# LRRTM1, Leucine-rich repeat transmembrane neuronal protein 1, Homo sapiens [Q86UE6]

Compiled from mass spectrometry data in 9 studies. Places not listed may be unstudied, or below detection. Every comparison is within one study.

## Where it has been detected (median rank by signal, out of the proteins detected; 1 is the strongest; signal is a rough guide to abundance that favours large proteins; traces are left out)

cerebral cortex [rank 2600 of 5500 (1 study)]
hippocampus [rank 2900 of 4700 (2 studies, 2600 to 3200)]
perirhinal cortex [rank 3400 of 4900 (1 study)]
NCI-H23 cells [rank 3800 of 6100 (2 studies, 1800 to 5900)]
prefrontal cortex [rank 5200 of 8500 (1 study)]

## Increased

invasive carcinoma vs FOXJ1-negative epithelium — laser-microdissected epithelial cells from human fallopian tube lesions and high-grade serous carcinoma — 6.2× (n=6)

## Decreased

iPSC 201B7 vs parental dermal fibroblasts — human induced pluripotent stem cells 201B7 vs human dermal fibroblasts HDF1388 in culture — 6.4× (n=3)
H1N1 (MOI 5, 48 h) vs mock infection — human iPSC-derived (KOLF2.1J) neurons differentiated for 21 days — 2.7× (n=3)
HSV-1 (MOI 0.1, 5 days) vs mock infection — human iPSC-derived (KOLF2.1J) neurons differentiated for 21 days — 2.2× (n=3)
HSV-1 (MOI 1, 5 days) vs mock infection — human iPSC-derived (KOLF2.1J) neurons differentiated for 21 days — 3.8× (n=3)